Gallus gallus GAB1 (GRB2 associated binding protein 1)

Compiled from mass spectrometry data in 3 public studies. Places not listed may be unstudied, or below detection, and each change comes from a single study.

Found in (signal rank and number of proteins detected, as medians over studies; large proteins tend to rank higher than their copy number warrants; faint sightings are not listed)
  brain | rank 4100 of 6300 (1 study)

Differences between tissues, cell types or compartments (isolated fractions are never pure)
  Gallus gallus embryo cells | migrasomes (collagen) vs cell body | 1.5-fold higher (n=3)

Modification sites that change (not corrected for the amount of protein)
  S436 phosphorylation (F1NHL8): chicken embryos (blastoderm) | cold storage at 16 °C for 1 day vs fresh | 1.8-fold lower (n=3)
  S436 phosphorylation (F1NHL8): chicken embryos (blastoderm) | diapause (cold storage at 16 °C for about a week) vs fresh | 2.4-fold lower (n=3)
  S436 phosphorylation (F1NHL8): chicken embryos (blastoderm) | 4 h incubation at 37.8 °C vs diapause | 1.4-fold higher (n=3)